BT_0410 – Sporulation related, Bacteroides thetaiotaomicron

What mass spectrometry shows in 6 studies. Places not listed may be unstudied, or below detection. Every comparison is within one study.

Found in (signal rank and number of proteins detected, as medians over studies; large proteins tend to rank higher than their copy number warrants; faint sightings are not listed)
* cultured cells	#190 of 1900 (4 studies, 110 to 660)
* cultured cells (Bacteroides thetaiotaomicron with Agathobacter rectalis)	#270 of 2000 (1 study)

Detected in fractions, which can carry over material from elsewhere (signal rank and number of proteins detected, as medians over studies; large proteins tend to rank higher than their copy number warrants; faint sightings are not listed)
* cultured cells, membranes	#11 of 3200 (1 study)
* cultured cells, outer membrane vesicles	#41 of 760 (1 study)